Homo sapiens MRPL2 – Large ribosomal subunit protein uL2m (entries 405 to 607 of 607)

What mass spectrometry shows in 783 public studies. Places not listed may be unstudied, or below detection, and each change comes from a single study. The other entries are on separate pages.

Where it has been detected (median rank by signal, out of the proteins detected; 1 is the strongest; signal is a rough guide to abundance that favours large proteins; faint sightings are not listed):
- iPSC-derived macrophages | no. 3300 of 5300 (3 studies, 2600 to 5100)
- KG-1 cells | no. 3500 of 6000 (1 study)
- IGROV1 cells | no. 3300 of 5200 (1 study)
- TIG-3 cells | no. 3700 of 6700 (1 study)
- bronchial epithelial cells (Homo sapiens with Severe acute respiratory syndrome-related coronavirus) | no. 3300 of 5400 (1 study)
- colon cancer cells | no. 3600 of 6100 (1 study)
- U251 cells | no. 3700 of 6600 (2 studies, 3700 to 3800)
- HPNE cells | no. 3200 of 4900 (1 study)
- AsPC-1 cells | no. 3700 of 6700 (1 study)
- exocrine pancreas parenchyma | no. 3500 of 5900 (1 study)
- double-positive cells | no. 3500 of 5800 (1 study)
- primary hepatocytes | no. 3400 of 5400 (2 studies, 3100 to 3600)
- jejunal enterocytes | no. 3600 of 6200 (1 study)
- neurons | no. 3500 of 5800 (1 study)
- oral squamous cell carcinoma | no. 3100 of 4600 (1 study)
- iPSC-derived cardioids | no. 3100 of 4600 (1 study)
- MOLT-4 cells | no. 3400 of 5600 (2 studies, 3000 to 3900)
- cerebral cortex | no. 3600 of 6200 (2 studies, 3100 to 4200)
- breast tumor | no. 3200 of 4900 (3 studies, 1300 to 3400)
- HFFF-TERT fibroblasts (Homo sapiens with Human betaherpesvirus 5) | no. 3900 of 7000 (2 studies, 3400 to 4400)
- ovarian tumor | no. 4000 of 7300 (3 studies, 3200 to 4000)
- CA1 region of hippocampus | no. 3400 of 5300 (1 study)
- BJ-5ta cells | no. 3700 of 6400 (1 study)
- Ewing sarcoma xenograft tumors (Homo sapiens with Mus musculus) | no. 3500 of 5600 (1 study)
- endothelial colony forming cells | no. 4200 of 8300 (1 study)
- UT-7 cells | no. 3600 of 5900 (1 study)
- tumor pericytes | no. 3500 of 5600 (1 study)
- NCI-H1568 cells | no. 4000 of 7200 (1 study)
- KG-1a cells | no. 3700 of 6000 (1 study)
- iPSC-derived neural cells | no. 4300 of 8300 (1 study)
- hTERT RPE-1 cells | no. 4000 of 7100 (3 studies, 2500 to 4000)
- left ventricle | no. 3800 of 6200 (3 studies, 2100 to 5000)
- SK-MEL-239 cells | no. 3300 of 4700 (1 study)
- urothelial cells (Homo sapiens with BK polyomavirus) | no. 4100 of 7500 (1 study)
- PNT1A cells | no. 3500 of 5300 (1 study)
- HFF-1 cells (Homo sapiens with Human betaherpesvirus 5) | no. 3400 of 5100 (1 study)
- iPSC-derived dopaminergic neurons | no. 4500 of 8800 (1 study)
- dermal microvascular endothelial cells | no. 4000 of 6700 (2 studies, 3500 to 4500)
- memory T cells | no. 3700 of 5500 (1 study)
- cardiac endothelial cells | no. 4500 of 8400 (1 study)
- EGI-1 cells | no. 3800 of 5800 (1 study)
- 2-cell embryo | no. 3800 of 6100 (1 study)
- jejunal mucosa | no. 4000 of 6400 (1 study)
- MCF7 and T47D cells | no. 4300 of 7400 (1 study)
- U-87 MG cells | no. 4300 of 7400 (3 studies, 1900 to 4600)
- cortical organoids | no. 3900 of 6100 (1 study)
- OVCAR-8 cells | no. 4000 of 6300 (2 studies, 3900 to 4000)
- peripheral blood mononuclear cells | no. 4000 of 6300 (2 studies, 3900 to 4100)
- urothelial cells | no. 4300 of 7500 (1 study)
- exocrine pancreas | no. 4100 of 6700 (1 study)
- RCC4 cells | no. 4000 of 6300 (1 study)
- NALM-6 cells | no. 4600 of 8100 (1 study)
- fibroblasts (Homo sapiens with Murine respirovirus) | no. 4300 of 7300 (1 study)
- TEX cells | no. 4200 of 6800 (1 study)
- fibroblasts (Homo sapiens with human cytomegalovirus) | no. 4100 of 6600 (1 study)
- mesangial cells | no. 4200 of 6800 (1 study)
- hippocampus | no. 3700 of 5300 (1 study)
- bronchial epithelial cells (Homo sapiens with Severe acute respiratory syndrome coronavirus 2) | no. 3700 of 5400 (1 study)
- renal proximal tubular epithelial cells | no. 4400 of 7500 (1 study)
- A-498 cells | no. 4400 of 7400 (1 study)
- 1321N1 cells | no. 5300 of 11000 (1 study)
- Kasumi-1 cells | no. 3900 of 5900 (1 study)
- placenta barrier model | no. 4300 of 7000 (1 study)
- renal proximal tubular epithelial cells (Homo sapiens with BK polyomavirus) | no. 4500 of 7500 (1 study)
- bone marrow mesenchymal stromal cells | no. 3900 of 5800 (1 study)
- HEL cells | no. 3800 of 5500 (1 study)
- synovial membrane | no. 4400 of 7000 (1 study)
- synovial fibroblasts | no. 4100 of 6000 (1 study)
- Huh7 cells (Homo sapiens with SARS coronavirus) | no. 4200 of 6500 (1 study)
- foreskin fibroblasts | no. 4500 of 7200 (1 study)
- HCCLM3 cells | no. 4000 of 5800 (1 study)
- jejunal enteroids | no. 4300 of 6700 (1 study)
- PL-21 cells | no. 4000 of 5700 (1 study)
- Ewing sarcoma cells | no. 4600 of 7300 (1 study)
- K029A cells | no. 4400 of 6600 (1 study)
- COR-L24 cells | no. 5100 of 8500 (1 study)
- SW1990 cells | no. 4700 of 7000 (1 study)
- GAMG cells | no. 4900 of 7400 (1 study)
- LM2 cells | no. 4900 of 7400 (1 study)
- medulloblastoma | no. 5200 of 8200 (1 study)
- medulloblastoma tumor | no. 5300 of 8300 (1 study)
- iPSC-derived retinal pigment epithelium | no. 5100 of 7600 (1 study)
- KBM-7 cells | no. 5200 of 7500 (1 study)

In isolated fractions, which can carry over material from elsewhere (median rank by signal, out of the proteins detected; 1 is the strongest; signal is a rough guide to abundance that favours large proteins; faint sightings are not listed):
- HEK293T cells, mitoribosomes | no. 73 of 580 (1 study)
- K562 cells, mitochondria | no. 220 of 3100 (1 study)
- HEK293 cells, polysome fractions 11-20 | no. 230 of 2300 (1 study)
- HEK293 cells, polysome fractions 9-10 | no. 280 of 2900 (1 study)
- mammary epithelial cells, ribosomes | no. 170 of 880 (1 study)
- HEK293T cells, mitochondria | no. 320 of 2800 (3 studies, 300 to 570)
- SH-SY5Y cells, mitochondria | no. 360 of 3000 (1 study)
- umbilical vein endothelial cells, mitochondria | no. 360 of 2900 (1 study)
- HAP1 cells, mitochondria | no. 360 of 2700 (1 study)
- HCT116 cells, mitochondria | no. 300 of 1900 (2 studies, 150 to 450)
- K562 cells, mitochondria soluble fraction | no. 330 of 2200 (1 study)
- MDA-MB-231 cells, membranes | no. 520 of 4300 (1 study)
- HEK293 cells, mitochondria | no. 630 of 5600 (4 studies, 88 to 950)
- HCT116 cells, nucleus | no. 670 of 4700 (1 study)
- induced pluripotent stem cells, mitochondria-enriched membranes | no. 590 of 3300 (1 study)
- IMR-90 cells, insoluble fraction | no. 1100 of 7300 (1 study)
- U2OS cells, mitochondrial membranes | no. 810 of 3600 (1 study)
- HEK293F cells, microsomes | no. 840 of 3500 (1 study)
- neuroblastoma xenograft, plasma membrane | no. 1000 of 4500 (1 study)
- fibroblasts, mitochondria-enriched membranes | no. 860 of 3100 (1 study)
- engineered vascular tissue, ECM-enriched extract (guanidine) | no. 1400 of 7800 (1 study)
- U2OS cells, mitochondria-enriched membranes | no. 1000 of 3900 (1 study)
- HEK293 cells, nucleoplasm | no. 1000 of 3400 (1 study)
- IMR-90 cells, soluble fraction | no. 1700 of 7100 (1 study)

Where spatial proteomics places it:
- mitochondrion | U2OS cells, Flp-In 293 cells, MRC-5 cells, fibroblasts, liver, HEK293 cells, THP-1 cells, iNeurons, A549 cells

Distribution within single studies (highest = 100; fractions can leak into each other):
- Kupffer cells 100, liver sinusoidal endothelial cells 44, hepatic stellate cells 42, hepatocytes 12
- embryoid bodies 100, induced pluripotent stem cells 87, foreskin fibroblasts 57
- HT-29 cells 100, induced pluripotent stem cells 67, RKO cells 45
- HL-60 cells 100, PLB-985 cells 49, EOL-1 cells 46, SIG-M5 cells 46, down to PL-21 cells 20
- SU.86.86 cells 100, TT cells 100, KYSE-270 cells 99, COR-L24 cells 40
- CAL-33 cells 100, HEK293T cells 77, SK-N-AS cells 67, Jurkat cells 36
- PANC-1 cells 100, MIA PaCa-2 cells 69, AsPC-1 cells 62, Panc 10.05 cells 37, down to HPAC cells 23
- HepG2 cells 100, HuH-1 cells 89, HLE cells 74, Huh-6 cells 72, down to PH5CH-LTm cells 47
- OVSAHO cells 100, JHOC-5 cells 89, KURAMOCHI cells 84, CaOV3 cells 82, down to IGROV1 cells 48
- fractions of HEK293T cells: whole 100, microsomes 71, REEP5-positive ER membrane vesicles 29
- fractions of MDA-MB-231 cells: motile vesicles 100, blebbisomes 64, large extracellular vesicles 26, small extracellular vesicles 2

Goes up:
- 6 Gy irradiation (48 h) vs untreated, in PBRM1 knockout cells — human 1BR3-hTERT immortalized fibroblasts — 1.3-fold (n=2)
- dBET6-resistant vs parental — human A1847 ovarian cancer cells — 1.6-fold (n=4)
- EBV infection (14 days) vs uninfected — primary B cells isolated from human peripheral blood and cultured — 1.3-fold (n=3)
- adipogenic differentiation (14 days) vs undifferentiated — human bone marrow-derived mesenchymal stromal cells expanded in culture — 2.9-fold (n=5)
- 60 days of differentiation vs undifferentiated stem cells — human neocortex-derived neuroepithelial stem cell cultures — 1.6-fold (n=3)
- 90 days of differentiation vs undifferentiated stem cells — human neocortex-derived neuroepithelial stem cell cultures — 1.8-fold (n=3)
- 120 days of differentiation vs undifferentiated stem cells — human neocortex-derived neuroepithelial stem cell cultures — 1.5-fold (n=2)
- rosiglitazone vs solvent control — adipocytes differentiated in culture from stromal vascular fraction cells of human subcutaneous adipose tissue — 2.1-fold (n=7)
- NUP58 hypomorphic mutant clones vs empty vector control, both early passage — human HAP1 cells — 1.4-fold (n=3)
- BRG1 knockout after 8 months vs early time point — human HCT116 colorectal cancer cells — 1.4-fold (n=2)
- MFN2-FLAG re-expression vs MFN2 knockout — human HEK293 cells — 1.5-fold (n=5)
- cysteine-free medium vs complete medium (24 h) — human HEK293T cells — 1.8-fold (n=4)
- narciclasine (24 h) vs DMSO — human HMC3 microglial cells — 1.6-fold (n=3)
- iPSC 201B7 vs parental dermal fibroblasts — human induced pluripotent stem cells 201B7 vs human dermal fibroblasts HDF1388 in culture — 2.2-fold (n=3)
- day 7 of neuronal differentiation vs undifferentiated iPSCs — human KOLF2.1J iPSCs differentiated into neurons in culture — 1.9-fold (n=5)
- day 28 of neuronal differentiation vs undifferentiated iPSCs — human KOLF2.1J iPSCs differentiated into neurons in culture — 1.8-fold (n=5)
- day 13 of differentiation vs day 0 iPSCs — human Ff-I01 iPSCs differentiated into hepatocyte-like cells in 2D culture — 1.4-fold (n=3)
- day 17 of differentiation vs day 0 iPSCs — human Ff-I01 iPSCs differentiated into hepatocyte-like cells in 2D culture — 1.7-fold (n=2)
- day 21 of differentiation vs day 0 iPSCs — human Ff-I01 iPSCs differentiated into hepatocyte-like cells in 2D culture — 1.5-fold (n=3)
- imatinib-resistant ImR vs parental K562, both drug-free — human K562 chronic myeloid leukemia cells and their imatinib-resistant derivative ImR — 1.5-fold (n=4)
- differentiation day 2 (48 h) vs proliferating myoblasts (day -1) — immortalized human KM155C25 skeletal muscle satellite cells — 1.3-fold (n=3)
- differentiation day 3 (72 h) vs proliferating myoblasts (day -1) — immortalized human KM155C25 skeletal muscle satellite cells — 1.4-fold (n=3)
- differentiation day 4 (96 h) vs proliferating myoblasts (day -1) — immortalized human KM155C25 skeletal muscle satellite cells — 1.4-fold (n=3)
- hepatocellular carcinoma tumor vs adjacent non-tumor tissue — liver tissue from patients with hepatocellular carcinoma — 2-fold (n=124)
- hepatocellular carcinoma tumor vs adjacent non-tumorous liver — immune cell-depleted cell pellets (tumor, hepatocyte and stromal cells) from liver tissue of patients with hepatocellular carcinoma — 3-fold (n=29)
- severe alcohol-related hepatitis vs healthy liver — RIPA-soluble protein fraction of human liver tissue — 2.4-fold (n=11)
- NEDD4 siRNA knockdown vs control siRNA — human MDA-MB-231 breast cancer cells — 1.3-fold (n=3)
- E14 (1 µM, 18 h) vs DMSO — human MM.1S multiple myeloma cells — 1.7-fold (n=4)
- 10-fold excess cysteine vs complete medium (24 h) — human SKBR3 cells — 1.5-fold (n=3)

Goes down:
- LPS (24 h) vs untreated — differentiated polarized monolayers of human ARPE-19 cells — 2-fold (n=3)
- IMT1 (48 h) vs untreated — cultured human cancer cells — 2.5-fold (n=5)
- IMT1 (96 h) vs untreated — cultured human cancer cells — 3.8-fold (n=5)
- hESC-macrophage engraftment vs no macrophages, day 3 — engineered cardiac microtissues from human embryonic stem cell-derived cardiomyocytes and fibroblasts — 2.1-fold (n=7)
- GC7 vs untreated — human DU145 prostate cancer cells — 3.4-fold (n=3)
- doxycycline-induced EWSR1-ERG knockdown vs untreated — human EW-3 Ewing sarcoma cells with doxycycline-inducible EWSR1-ERG shRNA — 1.5-fold (n=3)
- CSC-enriched spheroids in serum-free 3D culture vs adherent parental cells in serum-containing medium — human HCT116 colorectal cancer cells — 4.2-fold (n=3)
- MRPS27 knockout vs wild type — human HEK293 cells — 1.5-fold (n=4)
- HA-tagged Orf9b expression vs mock, in TOM70 knockdown cells — human HEK293 cells grown on galactose medium — 1.6-fold (n=4)
- GTPBP8 knockout vs wild type — mitochondria isolated from human HEK293 cells — 3.4-fold (n=3)
- MFN2 knockout vs wild type — human HEK293 cells — 1.6-fold (n=5)
- COX6B1 knockout vs wild type — human HEK293 cells — 2-fold (n=3)
- ATP5F1B knockout vs wild type — human HEK293 cells — 1.8-fold (n=3)
- doxycycline-induced AFG3L2 E408Q vs uninduced (DMSO) — human HEK cells with inducible His-tagged AFG3L2 — 1.5-fold (n=5)
- doxycycline-induced SPG7 E409Q vs uninduced (DMSO) — human HEK cells with inducible His-tagged SPG7 — 2.4-fold (n=5)
- chronic heat stress 39 °C for 4 days vs 37 °C, Hsp90α knockout — human HEK293T cells — 2-fold (n=3)
- chronic heat stress 39 °C for 4 days vs 37 °C, Hsp90β knockout — human HEK293T cells — 1.6-fold (n=3)
- MLN4924 vs DMSO in cysteine-free medium — human HEK293T cells — 1.6-fold (n=4)
- HNF4A DNA-binding domain deletion vs wild type, at day 9 — hepatic progenitor cells (day 9 of differentiation) derived from human embryonic stem cells — 1.7-fold (n=4)
- elesclomol with CuCl2 vs vehicle (DMSO) — human HT-1080 fibrosarcoma cells — 1.4-fold (n=3)
- day 7 vs day 0 of differentiation — human imBMEP-A immortalized bone marrow erythroid progenitor cells — 1.6-fold (n=8)
- hydrogen peroxide (2 h, lysed 24 h later) vs untreated — proliferative early-passage human IMR90 lung fibroblasts — 1.6-fold (n=3)
- Ngn2-induced neurons (18 days) vs hiPSCs — human hiPSC-derived Ngn2-induced neurons vs human hiPSCs — 2.7-fold (n=2)
- GC7 vs untreated — human LNCaP prostate cancer cells — 2.1-fold (n=3)
- CL1-5 cell line vs CL1-0 cell line — membrane proteins from human lung adenocarcinoma cell lines — 1.7-fold (n=3)
- cisplatin-resistant vs cisplatin-sensitive — human MDA-MB-231 triple-negative breast cancer cells — 1.5-fold (n=3)
- TR-57 (150 nM, 48 h) vs DMSO vehicle — human MDA-MB-231 triple-negative breast cancer cells — 3.5-fold (n=11)
- olaparib plus abiraterone (24 h) vs untreated — patient-derived organoids from metastatic prostate cancer (line B110L) — 1.5-fold (n=2)
- STAU1 knockdown vs control — human RD embryonal rhabdomyosarcoma cells — 1.9-fold (n=3)
- day 8 vs day 0 of neuronal induction, 2D culture — human ReNcell neural stem cells differentiated into neurons — 1.4-fold (n=2)
- 10 µM TBBPA vs DMSO (8 days) — in vitro differentiated human SGBS adipocytes — 2.6-fold (n=4)

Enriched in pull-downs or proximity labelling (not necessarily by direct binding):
- mutant GFP-ELOF1 pull-down vs GFP alone, untreated — GFP pull-downs from chromatin-enriched fractions of human cells — quantified only in ELOF1 mutant (n=4)
- SpCas9-Flag pull-down vs negative control pull-down — anti-FLAG pull-downs from human DU145 cells — 2.1-fold (n=3)
- anti-Protrudin immunoprecipitation vs no-antibody control — immunoprecipitates from DSP-crosslinked human HCT116 cells — 3.8-fold (n=3)
- MTS-APEX2 labelling pull-down vs negative control — streptavidin pull-downs of biotin-labelled proteins from human HEK293 cells expressing mitochondrial matrix-targeted APEX2 — quantified only in MTS-APEX2 (n=3)
- NDUFAB1-FLAG pull-down vs wild-type control pull-down — anti-FLAG pull-downs from human HEK293T cells — 3.6-fold (n=3)
- GTPBP5::FLAG pull-down vs control HEK293T FLAG pull-down — anti-FLAG pull-downs from mitochondria of human HEK293T Flp-In T-REx cells — 13-fold (n=2)
- H1.2 pull-down vs empty beads — Strep-Tactin pull-downs from human HEK293T cell lysate — 62-fold (n=3)
- Flag-YTHDC1 pull-down vs empty vector pull-down — anti-FLAG pull-downs from human HEK293T cells — 6.2-fold (n=3)
- HA-tagged IGF2BP2 pull-down vs empty-vector control pull-down, mock-infected — anti-HA pull-downs from human Huh7.5 hepatoma cells — quantified only in IGF2BP2 mock (n=5)
- HA-tagged IGF2BP2 pull-down vs empty-vector control pull-down, Zika virus-infected — anti-HA pull-downs from human Huh7.5 hepatoma cells — quantified only in IGF2BP2 ZIKV (n=5)
- HOTAIR probe pull-down vs LacZ probe pull-down — ChIRP pull-downs with HOTAIR probes from UV-crosslinked human MCF7 cells vs ChIRP pull-downs with LacZ control probes from UV-crosslinked human MCF7 cells — quantified only in HOTAIR (n=3)
- ERα pull-down vs IgG, both DMSO-treated — RIME pull-downs from human MCF-7 cells — quantified only in ER DMSO (n=4)
- SAMMSON probe pull-down vs LacZ control probe pull-down — ChIRP pull-downs from human OMM1 uveal melanoma cells — quantified only in SAMMSON probe (n=3)
- TurboID-Δ133p53β pull-down vs TurboID alone — streptavidin pull-downs from human U2OS Flp-In T-REx cells expressing TurboID fusions, induced with tetracycline for 24 h — 2-fold (n=3)

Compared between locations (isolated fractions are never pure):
- membrane/organelle fraction vs cytosol, resting cells — Homo sapiens CD4+ T cells — 5.4-fold higher (n=3)
- nuclear vs cytoplasmic fraction, mock-infected — Homo sapiens foreskin fibroblasts — 1.9-fold lower (n=3)
- nuclear fraction vs cytoplasmic fraction — Homo sapiens HEK293F cells — 2.4-fold higher (n=4)
- HepG2 cells vs PH5CH hepatocytes — Homo sapiens — 1.7-fold higher (n=3)
- HT-29 cells vs iPSCs — Homo sapiens — 1.5-fold higher (n=3)
- liver sinusoidal endothelial cells vs hepatocytes — Homo sapiens — 3-fold higher (n=3)
- MoVes vs small EVs — extracellular vesicles from human MDA-MB-231 breast cancer cells — 55-fold higher (n=3)
- nucleus vs whole cell input — human neural stem cells — 2-fold lower (n=4)
- nucleus vs cytosol — human neural stem cells — 1.9-fold lower (n=4)
- ductal organoids vs exocrine tissue — Homo sapiens — 3.6-fold higher (n=2)